At1g15810, Small ribosomal subunit protein uS15c, Arabidopsis thaliana [AT1G15810]

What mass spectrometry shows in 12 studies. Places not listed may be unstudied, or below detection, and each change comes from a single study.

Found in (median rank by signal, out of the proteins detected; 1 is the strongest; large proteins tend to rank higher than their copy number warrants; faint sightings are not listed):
- root | rank 1400 of 7800 (2 studies, 820 to 2000)
- mature pollen | rank 1600 of 3700 (1 study)
- whole plant | rank 2900 of 7700 (2 studies, 2300 to 3400)
- seedling | rank 2600 of 5000 (5 studies, 2100 to 4000)

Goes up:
- leaves of mature rosette of Arabidopsis thaliana; ciaf1-1 mutant vs wild type Col-0: 1.5-fold (n=2)
- whole seedlings of Arabidopsis thaliana Col-0 grown 3 days in the dark; 48 h white light vs 0 h (etiolated): 1.9-fold (n=3)
- whole seedlings of Arabidopsis thaliana Col-0 grown 3 days in the dark; 96 h white light vs 0 h (etiolated): 3.9-fold (n=3)

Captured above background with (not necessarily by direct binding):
- anti-HA pull-downs from mitochondria purified from Arabidopsis thaliana; mtIF3-HA pull-down vs wild-type control pull-down: 16-fold (n=2)